# CELE_K08C7.6 – GLPGLI family protein in Caenorhabditis elegans

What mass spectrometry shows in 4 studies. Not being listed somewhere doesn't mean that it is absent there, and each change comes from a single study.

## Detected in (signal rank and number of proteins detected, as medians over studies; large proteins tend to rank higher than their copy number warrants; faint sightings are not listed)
- adult worm	no. 1300 of 1900 (1 study)

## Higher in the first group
- adult day 10 vs adult day 1, in single whole adult Caenorhabditis elegans worms: 3.9× (n=10)
- adult day 5 vs adult day 1, in single whole adult Caenorhabditis elegans worms: 2× (n=11)
- adult day 10 vs adult day 5, in single whole adult Caenorhabditis elegans worms: 1.8× (n=10)
- added Sip1 vs no added chaperone, in soluble fraction of lysate from non-synchronized hsp-17 deletion Caenorhabditis elegans heated at 37 °C: 1.7× (n=4)
- day 5 vs day 1 of adulthood, wild type, in whole adult C. elegans worms: 1.7× (n=4)
- day 15 vs day 1 of adulthood, wild type, in whole adult C. elegans worms: 3.3× (n=4)
- adult day 12 vs adult day 2, both control RNAi, in whole adult Caenorhabditis elegans worms fed E. coli HT115: 2× (n=5)

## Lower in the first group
- mobility class C vs mobility class A, in single whole aged Caenorhabditis elegans worms: 2.1× (n=10)
- mobility class C vs mobility class B, in single whole aged Caenorhabditis elegans worms: 2.4× (n=10)